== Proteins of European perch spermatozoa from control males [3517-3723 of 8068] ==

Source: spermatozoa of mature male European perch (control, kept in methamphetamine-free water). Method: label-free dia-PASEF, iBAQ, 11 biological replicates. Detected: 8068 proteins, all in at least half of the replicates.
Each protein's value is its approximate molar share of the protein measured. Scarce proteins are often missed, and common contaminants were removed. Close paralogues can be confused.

Peptidase metallopeptidase domain-containing protein (PFLUV_G00054710) [A0A6A5F8X7]: 5.8 ppm, found in 9 of 11; Uncharacterized protein (PFLUV_G00277740) [A0A6A5E0U4]: 5.8 ppm, found in 6 of 11; Transcription factor E2F7 (PFLUV_G00267320) [A0A6A5E996]: 5.8 ppm, found in 10 of 11; ubiquitinyl hydrolase 1 (EPR50_G00159510) [A0A484CMA7]: 5.8 ppm, found in 10 of 11; WD repeat-containing protein 97 (PFLUV_G00256910) [A0A6A5DZA9]: 5.8 ppm; Peptidase metallopeptidase domain-containing protein (EPR50_G00000590) [A0A484DMN3]: 5.8 ppm, found in 8 of 11; Anoctamin (PFLUV_G00098880) [A0A6A5FBK4]: 5.8 ppm, found in 10 of 11; C2 domain-containing protein (PFLUV_G00091620) [A0A6A5F244]: 5.8 ppm, found in 7 of 11; Interferon-induced GTP-binding protein Mx (PFLUV_G00114450) [A0A6A5EAM7]: 5.8 ppm, found in 10 of 11; U1 small nuclear ribonucleoprotein 70 kDa (EPR50_G00163190) [A0A484CP00]: 5.8 ppm, found in 8 of 11; Ectonucleoside triphosphate diphosphohydrolase 3 (EPR50_G00067520) [A0A484DBZ6]: 5.8 ppm, found in 7 of 11; Protein Jade-1 (PFLUV_G00228950) [A0A6A5EEE4]: 5.8 ppm, found in 10 of 11; Sulfatase N-terminal domain-containing protein (PFLUV_G00276780) [A0A6A5DU40]: 5.8 ppm, found in 8 of 11; non-specific serine/threonine protein kinase (PFLUV_G00210380) [A0A6A5E6V2]: 5.8 ppm; Myelin transcription factor 1 domain-containing protein (EPR50_G00201940) [A0A484C9A1]: 5.8 ppm, found in 10 of 11; Cytochrome P450 (PFLUV_G00017730) [A0A6A5FGL4]: 5.8 ppm, found in 10 of 11; Uncharacterized protein (EPR50_G00197120) [A0A484C730]: 5.8 ppm, found in 8 of 11.
Peptidase S1 domain-containing protein (PFLUV_G00169590) [A0A6A5DZN1]: 5.8 ppm, found in 6 of 11; Transmembrane protein 268 (PFLUV_G00157770) [A0A6A5E160]: 5.8 ppm, found in 6 of 11; thioredoxin-disulfide reductase (PFLUV_G00066440) [A0A6A5FG54]: 5.8 ppm, found in 9 of 11; Protein kinase domain-containing protein (PFLUV_G00000460) [A0A6A5FQL1]: 5.8 ppm, found in 10 of 11; Rab-GAP TBC domain-containing protein (PFLUV_G00037040) [A0A6A5FFX4]: 5.8 ppm, found in 8 of 11; Protein FAM189B (PFLUV_G00085390) [A0A6A5F0S9]: 5.8 ppm, found in 10 of 11; Protein Wnt (EPR50_G00075720) [A0A484D5L0]: 5.8 ppm, found in 10 of 11; Protein NPAT C-terminal domain-containing protein (PFLUV_G00020420) [A0A6A5FLY6]: 5.8 ppm; Golgi associated kinase 1A (PFLUV_G00079850) [A0A6A5FD35]: 5.8 ppm, found in 10 of 11; Nocturnin (EPR50_G00110460) [A0A484CXY5]: 5.8 ppm; Downstream neighbor of SON (PFLUV_G00065740) [A0A6A5EHE1]: 5.8 ppm; Rho GTPase-activating protein 45 (EPR50_G00096850) [A0A484CZC7]: 5.8 ppm, found in 10 of 11; C2 domain-containing protein (PFLUV_G00214770) [A0A6A5DSS8]: 5.8 ppm, found in 8 of 11; Kinesin-like protein (PFLUV_G00031550) [A0A6A5FN27]: 5.8 ppm; Kelch domain-containing protein 10 (PFLUV_G00096220) [A0A6A5F640]: 5.8 ppm, found in 9 of 11; Chromo domain-containing protein (EPR50_G00132920) [A0A484CUH4]: 5.8 ppm, found in 7 of 11; Xaa-Pro dipeptidase (EPR50_G00007530) [A0A484DS71]: 5.8 ppm, found in 8 of 11.
C2H2-type domain-containing protein (PFLUV_G00154810) [A0A6A5EGE9]: 5.8 ppm, found in 6 of 11; Rho GTPase-activating protein 35 (PFLUV_G00022580) [A0A6A5FHS9]: 5.8 ppm, found in 8 of 11; DEP domain-containing protein 7 (PFLUV_G00033400) [A0A6A5FM50]: 5.8 ppm, found in 10 of 11; IF rod domain-containing protein (EPR50_G00164560) [A0A484CQT0]: 5.8 ppm, found in 10 of 11; Lysosomal amino acid transporter 1 homolog (PFLUV_G00061850) [A0A6A5FI71]: 5.8 ppm, found in 6 of 11; Ribosomal protein eL8/eL30/eS12/Gadd45 domain-containing protein (PFLUV_G00029930) [A0A6A5ESW9]: 5.8 ppm, found in 9 of 11; DUF4203 domain-containing protein (EPR50_G00236040) [A0A484BY65]: 5.8 ppm, found in 7 of 11; PHD-type domain-containing protein (PFLUV_G00248030) [A0A6A5DXA5]: 5.8 ppm, found in 9 of 11; Proprotein convertase subtilisin/kexin type 1 inhibitor, like (PFLUV_G00063920) [A0A6A5FK80]: 5.7 ppm, found in 8 of 11; VWFA domain-containing protein (EPR50_G00015240) [A0A484DNJ0]: 5.7 ppm, found in 6 of 11; PDZ domain-containing protein (PFLUV_G00107420) [A0A6A5F543]: 5.7 ppm; Choline/carnitine acyltransferase domain-containing protein (EPR50_G00085630) [A0A484D259]: 5.7 ppm, found in 9 of 11; G-protein coupled receptors family 1 profile domain-containing protein (PFLUV_G00128200) [A0A6A5EXQ3]: 5.7 ppm, found in 7 of 11; C2 domain-containing protein (EPR50_G00093060) [A0A484D3S3]: 5.7 ppm; Heart- and neural crest derivatives-expressed protein 1 (EPR50_G00141900) [A0A484CNF5]: 5.7 ppm, found in 6 of 11; Gastrin/cholecystokinin type B receptor (EPR50_G00196780) [A0A484C7P9]: 5.7 ppm, found in 9 of 11; IF rod domain-containing protein (EPR50_G00164650) [A0A484CNH5]: 5.7 ppm, found in 9 of 11.
Serine/threonine protein phosphatase 2A regulatory subunit (EPR50_G00198640) [A0A484CCX8]: 5.7 ppm, found in 8 of 11; CFA20 domain-containing protein (PFLUV_G00244780) [A0A6A5E4G2]: 5.7 ppm; Ankyrin repeat and sterile alpha motif domain-containing protein 1B (EPR50_G00230820) [A0A484C4W4]: 5.7 ppm, found in 10 of 11; Cystic fibrosis transmembrane conductance regulator (PFLUV_G00270750) [A0A6A5E178]: 5.7 ppm; PX domain-containing protein (EPR50_G00192080) [A0A484CAD5]: 5.7 ppm, found in 9 of 11; Family with sequence similarity 114 member A2 (PFLUV_G00187550) [A0A6A5EQN7]: 5.7 ppm; Aftiphilin clathrin-binding box domain-containing protein (PFLUV_G00001390) [A0A6A5FIP7]: 5.7 ppm, found in 7 of 11; Structural maintenance of chromosomes protein 5 (EPR50_G00077230) [A0A484D6C7]: 5.7 ppm; Zinc finger PHD-type domain-containing protein (PFLUV_G00139760) [A0A6A5ET97]: 5.7 ppm, found in 7 of 11; Plectin (EPR50_G00146170) [A0A484CP23]: 5.7 ppm; Wiskott-Aldrich syndrome protein family member (PFLUV_G00256000) [A0A6A5E4C3]: 5.7 ppm, found in 9 of 11; Uncharacterized protein (PFLUV_G00239290) [A0A6A5E5J8]: 5.7 ppm, found in 7 of 11; Spectrin beta chain, non-erythrocytic 5 (EPR50_G00201240) [A0A484C9Y7]: 5.7 ppm; WH2 domain-containing protein (PFLUV_G00060490) [A0A6A5EMV9]: 5.7 ppm, found in 9 of 11; Guanine nucleotide exchange factor DBS (EPR50_G00116380) [A0A484CSJ8]: 5.7 ppm, found in 10 of 11; Desmoplakin SH3 domain-containing protein (PFLUV_G00007240) [A0A6A5FQM4]: 5.7 ppm; DUF4806 domain-containing protein (EPR50_G00133590) [A0A484CLV6]: 5.7 ppm, found in 8 of 11.
SH2 domain-containing protein (EPR50_G00140310) [A0A484CTV6]: 5.7 ppm, found in 8 of 11; Receptor protein-tyrosine kinase (EPR50_G00040340) [A0A484DFN3]: 5.7 ppm; Sodium/hydrogen exchanger (PFLUV_G00158560) [A0A6A5E0E3]: 5.7 ppm, found in 9 of 11; Microtubule-associated protein (PFLUV_G00172510) [A0A6A5ETY3]: 5.7 ppm; Family with sequence similarity 120A (PFLUV_G00049900) [A0A6A5ESE9]: 5.7 ppm, found in 9 of 11; C2H2-type domain-containing protein (PFLUV_G00087130) [A0A6A5F4C9]: 5.7 ppm; SAP domain-containing protein (PFLUV_G00131120) [A0A6A5E495]: 5.7 ppm, found in 10 of 11; Phosphatase and actin regulator (PFLUV_G00221530) [A0A6A5DRF6]: 5.7 ppm, found in 9 of 11; Clusterin-associated protein 1 (PFLUV_G00109070) [A0A6A5F901]: 5.7 ppm, found in 9 of 11; Potassium channel domain-containing protein (PFLUV_G00033900) [A0A6A5FND5]: 5.7 ppm, found in 6 of 11; Pericentrin/AKAP-450 centrosomal targeting domain-containing protein (PFLUV_G00156800) [A0A6A5E043]: 5.7 ppm; Neural proliferation differentiation and control protein 1 (PFLUV_G00200470) [A0A6A5END1]: 5.7 ppm, found in 8 of 11; RRM domain-containing protein (PFLUV_G00165330) [A0A6A5ENH4]: 5.7 ppm, found in 9 of 11; HMG box domain-containing protein (EPR50_G00160860) [A0A484CHD9]: 5.7 ppm; PEHE domain-containing protein (EPR50_G00211150) [A0A484C1N6]: 5.7 ppm, found in 6 of 11; Serine/threonine-protein phosphatase (PFLUV_G00164800) [A0A6A5EQ69]: 5.7 ppm, found in 8 of 11; Guanosine-3,5-bis(diphosphate) 3-pyrophosphohydrolase MESH1 (PFLUV_G00036240) [A0A6A5FJ13]: 5.7 ppm, found in 6 of 11.
Inactive rhomboid protein (PFLUV_G00178630) [A0A6A5EFS8]: 5.7 ppm, found in 7 of 11; Uncharacterized protein (PFLUV_G00216500) [A0A6A5E893]: 5.7 ppm, found in 9 of 11; GTF2I repeat domain containing 1 (EPR50_G00140520) [A0A484CP08]: 5.6 ppm; Uncharacterized protein (EPR50_G00236100) [A0A484C563]: 5.6 ppm, found in 7 of 11; Ubiquitin-like protease family profile domain-containing protein (EPR50_G00116170) [A0A484CV11]: 5.6 ppm; WW domain-binding protein 4 (EPR50_G00239110) [A0A484BYN6]: 5.6 ppm, found in 8 of 11; Estrogen receptor beta (EPR50_G00209300) [A0A484C6B7]: 5.6 ppm, found in 10 of 11; Lamin (EPR50_G00146320) [A0A484CP52]: 5.6 ppm, found in 8 of 11; Gamma-aminobutyric acid receptor subunit alpha-1 (EPR50_G00139830) [A0A484CSW2]: 5.6 ppm, found in 9 of 11; Fibronectin type-III domain-containing protein (PFLUV_G00123390) [A0A6A5F1X1]: 5.6 ppm; Downstream neighbor of SON (EPR50_G00045500) [A0A484D9V3]: 5.6 ppm, found in 8 of 11; Paralemmin-1 (PFLUV_G00105150) [A0A6A5EWF6]: 5.6 ppm, found in 10 of 11; Protein unc-119 homolog A (PFLUV_G00190420) [A0A6A5EHC1]: 5.6 ppm, found in 7 of 11; cardiolipin synthase (CMP-forming) (EPR50_G00181580) [A0A484CC12]: 5.6 ppm, found in 9 of 11; Hsp90 co-chaperone Cdc37 (PFLUV_G00178430) [A0A6A5EFQ9]: 5.6 ppm, found in 7 of 11; Microtubule actin crosslinking factor 1 (EPR50_G00145770) [A0A484CPB8]: 5.6 ppm; Disintegrin and metalloproteinase domain-containing protein 9 (EPR50_G00049000) [A0A484DBJ8]: 5.6 ppm.
WH2 domain-containing protein (PFLUV_G00184730) [A0A6A5EMX9]: 5.6 ppm, found in 7 of 11; RING-type E3 ubiquitin transferase (PFLUV_G00169160) [A0A6A5EPD3]: 5.6 ppm, found in 6 of 11; C1q domain-containing protein (EPR50_G00183270) [A0A484C966]: 5.6 ppm, found in 10 of 11; Sulfotransferase (PFLUV_G00244400) [A0A6A5DPP0]: 5.6 ppm, found in 9 of 11; ribonuclease H (PFLUV_G00014480) [A0A6A5FST7]: 5.6 ppm; DENN domain-containing protein 11 (PFLUV_G00266120) [A0A6A5DMX7]: 5.6 ppm, found in 8 of 11; Angiopoietin-related protein 4 (PFLUV_G00139480) [A0A6A5E5G8]: 5.6 ppm, found in 8 of 11; Hexosyltransferase (PFLUV_G00065810) [A0A6A5FFS5]: 5.6 ppm, found in 7 of 11; Transmembrane protein 63A (EPR50_G00187090) [A0A484C8J8]: 5.6 ppm, found in 9 of 11; RNA-binding protein NOB1 (PFLUV_G00037790) [A0A6A5FNT2]: 5.6 ppm, found in 8 of 11; phosphatidylinositol-4,5-bisphosphate 3-kinase (EPR50_G00077760) [A0A484D5C2]: 5.6 ppm; SprT-like domain-containing protein (EPR50_G00109390) [A0A484CXT4]: 5.6 ppm, found in 10 of 11; Uncharacterized protein (PFLUV_G00153840) [A0A6A5DZE6]: 5.6 ppm, found in 10 of 11; SAM domain-containing protein (PFLUV_G00221750) [A0A6A5EBB4]: 5.6 ppm, found in 6 of 11; HTH La-type RNA-binding domain-containing protein (PFLUV_G00043290) [A0A6A5EQN4]: 5.6 ppm, found in 8 of 11; Trichohyalin-like (EPR50_G00114490) [A0A484CRV5]: 5.6 ppm; Large ribosomal subunit protein uL6 (PFLUV_G00009090) [A0A6A5F165]: 5.6 ppm, found in 6 of 11.
Fork-head domain-containing protein (PFLUV_G00070070) [A0A6A5FJY2]: 5.6 ppm, found in 7 of 11; Uncharacterized protein (PFLUV_G00247760) [A0A6A5EE50]: 5.6 ppm; U2A/phosphoprotein 32 family A C-terminal domain-containing protein (PFLUV_G00084170) [A0A6A5EEV8]: 5.6 ppm, found in 10 of 11; ZP domain-containing protein (EPR50_G00203050) [A0A484C3T4]: 5.6 ppm, found in 8 of 11; Uncharacterized protein (EPR50_G00110320) [A0A484CYY6]: 5.6 ppm, found in 7 of 11; C2H2-type domain-containing protein (EPR50_G00182670) [A0A484CI83]: 5.6 ppm, found in 9 of 11; Tetratricopeptide repeat domain 28 (PFLUV_G00076720) [A0A6A5EKB1]: 5.6 ppm, found in 8 of 11; RNA helicase (EPR50_G00024040) [A0A484DI01]: 5.6 ppm; dipeptidyl-peptidase IV (PFLUV_G00108780) [A0A6A5F5F0]: 5.6 ppm, found in 10 of 11; C2 domain-containing protein (PFLUV_G00098580) [A0A6A5FBI4]: 5.6 ppm, found in 10 of 11; PPIase cyclophilin-type domain-containing protein (PFLUV_G00204820) [A0A6A5EUI0]: 5.6 ppm; HAT C-terminal dimerisation domain-containing protein (PFLUV_G00094820) [A0A6A5EWF0]: 5.6 ppm, found in 9 of 11; Collagen alpha-1(XXVIII) chain (EPR50_G00060060) [A0A484D866]: 5.6 ppm, found in 9 of 11; VWFA domain-containing protein (EPR50_G00229720) [A0A484C6E2]: 5.6 ppm, found in 10 of 11; EF-hand domain-containing protein (PFLUV_G00268030) [A0A6A5EFG9]: 5.6 ppm; Protein unc-13 homolog A (EPR50_G00097300) [A0A484CZD8]: 5.6 ppm, found in 10 of 11; Major intrinsically disordered Notch2-binding receptor 1-like C-terminal domain-containing protein (PFLUV_G00041530) [A0A6A5EQ04]: 5.6 ppm, found in 9 of 11.
Lysosomal-associated membrane protein 1 (PFLUV_G00031050) [A0A6A5FBS6]: 5.6 ppm, found in 6 of 11; Complement component C6 (PFLUV_G00198680) [A0A6A5EDX2]: 5.6 ppm, found in 10 of 11; Dynein regulatory complex subunit 4 (EPR50_G00005090) [A0A484DNK8]: 5.6 ppm, found in 6 of 11; Chromo domain-containing protein (EPR50_G00020590) [A0A484DLN1]: 5.6 ppm, found in 10 of 11; Uncharacterized protein (PFLUV_G00119660) [A0A6A5F935]: 5.6 ppm, found in 6 of 11; AAA+ ATPase domain-containing protein (EPR50_G00079670) [A0A484D8G7]: 5.6 ppm; Mediator of RNA polymerase II transcription subunit 25 (EPR50_G00161390) [A0A484CMR7]: 5.6 ppm, found in 9 of 11; RRM domain-containing protein (EPR50_G00210240) [A0A484C1G9]: 5.6 ppm, found in 9 of 11; C2H2-type domain-containing protein (EPR50_G00171540) [A0A484CMC3]: 5.6 ppm, found in 7 of 11; Piwi-like protein 1 (PFLUV_G00065300) [A0A6A5FCX5]: 5.6 ppm, found in 10 of 11; SH2 domain-containing protein (PFLUV_G00125810) [A0A6A5ES99]: 5.6 ppm, found in 9 of 11; Uncharacterized protein (EPR50_G00151430) [A0A484CKR5]: 5.6 ppm, found in 8 of 11; tRNA pseudouridine(55) synthase (PFLUV_G00002330) [A0A6A5FRE5]: 5.6 ppm; Protein FAM184A/B N-terminal domain-containing protein (PFLUV_G00009260) [A0A6A5FMN9]: 5.5 ppm; Conserved oligomeric Golgi complex subunit 3 (PFLUV_G00145600) [A0A6A5F1U2]: 5.5 ppm, found in 9 of 11; Glomulin, FKBP associated protein a (PFLUV_G00139120) [A0A6A5F8H6]: 5.5 ppm, found in 9 of 11; PHD-type domain-containing protein (EPR50_G00140720) [A0A484CT57]: 5.5 ppm.
Protein kinase domain-containing protein (EPR50_G00123880) [A0A484CTN4]: 5.5 ppm, found in 8 of 11; RRM domain-containing protein (EPR50_G00150390) [A0A484CQF1]: 5.5 ppm, found in 7 of 11; SNW domain-containing protein 1 (PFLUV_G00210740) [A0A6A5EK29]: 5.5 ppm, found in 8 of 11; Collectin-12 (PFLUV_G00134360) [A0A6A5ERS8]: 5.5 ppm, found in 8 of 11; GRIP domain-containing protein (EPR50_G00228220) [A0A484C639]: 5.5 ppm, found in 9 of 11; Nonsense-mediated mRNA decay factor SMG9 (PFLUV_G00083100) [A0A6A5F3B6]: 5.5 ppm, found in 7 of 11; Sperm-associated antigen 1A-like (EPR50_G00148500) [A0A484CJ67]: 5.5 ppm, found in 9 of 11; Zinc fingers and homeoboxes protein 1 (PFLUV_G00081310) [A0A6A5EE63]: 5.5 ppm, found in 8 of 11; Ion transport domain-containing protein (PFLUV_G00131390) [A0A6A5EW58]: 5.5 ppm, found in 9 of 11; WH2 domain-containing protein (PFLUV_G00047100) [A0A6A5FLT1]: 5.5 ppm; Rotatin N-terminal domain-containing protein (PFLUV_G00255310) [A0A6A5EAC4]: 5.5 ppm, found in 10 of 11; Wiskott-Aldrich syndrome protein family member (PFLUV_G00192560) [A0A6A5ERK6]: 5.5 ppm, found in 9 of 11; DH domain-containing protein (EPR50_G00079560) [A0A484D6G7]: 5.5 ppm; Ig-like domain-containing protein (PFLUV_G00159490) [A0A6A5ET87]: 5.5 ppm, found in 7 of 11; Glutamate receptor (PFLUV_G00071570) [A0A6A5EIX4]: 5.5 ppm; Contactin 4 (PFLUV_G00039400) [A0A6A5FJ00]: 5.5 ppm, found in 10 of 11; non-specific serine/threonine protein kinase (PFLUV_G00019430) [A0A6A5EVQ1]: 5.5 ppm, found in 10 of 11.
U4/U6.U5 tri-snRNP-associated protein 1 (EPR50_G00019200) [A0A484DMB4]: 5.5 ppm, found in 7 of 11; CSD domain-containing protein (EPR50_G00182740) [A0A484CCT3]: 5.5 ppm; Zinc finger E-box-binding homeobox 2 (EPR50_G00113780) [A0A484CRG1]: 5.5 ppm; TCDD-inducible poly (EPR50_G00027270) [A0A484DHN7]: 5.5 ppm, found in 7 of 11; RING-type domain-containing protein (EPR50_G00112570) [A0A484CYA9]: 5.5 ppm, found in 6 of 11; Palmitoyltransferase (PFLUV_G00192450) [A0A6A5EWB2]: 5.5 ppm, found in 7 of 11; Structural maintenance of chromosomes protein (PFLUV_G00058890) [A0A6A5FDC9]: 5.5 ppm; dual-specificity kinase (PFLUV_G00079570) [A0A6A5EZI3]: 5.5 ppm, found in 9 of 11; non-specific serine/threonine protein kinase (PFLUV_G00182190) [A0A6A5EVE8]: 5.5 ppm; SH3 domain-containing protein (EPR50_G00088150) [A0A484D4L4]: 5.5 ppm, found in 9 of 11; Protein SPT2 homolog (PFLUV_G00101240) [A0A6A5F5N9]: 5.5 ppm, found in 9 of 11; C-myc promoter-binding protein (EPR50_G00088410) [A0A484D2K3]: 5.5 ppm, found in 9 of 11; RRM domain-containing protein (PFLUV_G00189980) [A0A6A5ERH9]: 5.5 ppm, found in 9 of 11; D-serine dehydratase-like domain-containing protein (EPR50_G00129750) [A0A484CQJ7]: 5.5 ppm, found in 7 of 11; Ig-like domain-containing protein (EPR50_G00105410) [A0A484CX84]: 5.5 ppm, found in 10 of 11; DH domain-containing protein (PFLUV_G00026140) [A0A6A5FPB0]: 5.5 ppm; HECT domain-containing protein (EPR50_G00175980) [A0A484CBN7]: 5.5 ppm, found in 9 of 11.
Prickle-like protein 1 (PFLUV_G00100160) [A0A6A5F726]: 5.5 ppm; Thrombospondin-like N-terminal domain-containing protein (EPR50_G00241370) [A0A484BZD7]: 5.5 ppm, found in 10 of 11; PiggyBac transposable element-derived protein domain-containing protein (PFLUV_G00106440) [A0A6A5F7Y5]: 5.5 ppm, found in 9 of 11; Ig-like domain-containing protein (PFLUV_G00272900) [A0A6A5E717]: 5.5 ppm, found in 8 of 11; Uncharacterized protein (EPR50_G00126700) [A0A484CQ05]: 5.5 ppm, found in 6 of 11; 5-aminolevulinate synthase (PFLUV_G00046630) [A0A6A5ER01]: 5.5 ppm, found in 9 of 11; Dynamin-type G domain-containing protein (EPR50_G00071590) [A0A484D4C8]: 5.5 ppm, found in 9 of 11; Kinesin motor domain-containing protein (PFLUV_G00094990) [A0A6A5EBI0]: 5.5 ppm, found in 10 of 11; Programmed cell death protein 7 (PFLUV_G00028960) [A0A6A5FJR3]: 5.5 ppm, found in 10 of 11; Calcium-transporting ATPase (EPR50_G00080960) [A0A484D6U3]: 5.5 ppm, found in 10 of 11; DNA mismatch repair proteins mutS family domain-containing protein (PFLUV_G00084760) [A0A6A5FDW5]: 5.5 ppm; DDRGK domain-containing protein 1 (PFLUV_G00274330) [A0A6A5E1B0]: 5.5 ppm, found in 7 of 11; AN1-type domain-containing protein (PFLUV_G00111720) [A0A6A5F4A4]: 5.5 ppm, found in 9 of 11; Endoplasmic reticulum junction formation protein lunapark (EPR50_G00117990) [A0A484CVC0]: 5.5 ppm; protein kinase C (PFLUV_G00167180) [A0A6A5DY68]: 5.4 ppm, found in 10 of 11; Ubiquitin-like protease family profile domain-containing protein (PFLUV_G00119620) [A0A6A5EZB8]: 5.4 ppm, found in 6 of 11; PPM-type phosphatase domain-containing protein (PFLUV_G00194190) [A0A6A5ES11]: 5.4 ppm, found in 8 of 11.
PH domain-containing protein (PFLUV_G00135840) [A0A6A5F0F0]: 5.4 ppm, found in 8 of 11; RFX-type winged-helix domain-containing protein (PFLUV_G00216290) [A0A6A5DT87]: 5.4 ppm, found in 9 of 11; Kinetochore localized astrin (SPAG5) binding protein (PFLUV_G00215590) [A0A6A5DSW0]: 5.4 ppm, found in 6 of 11.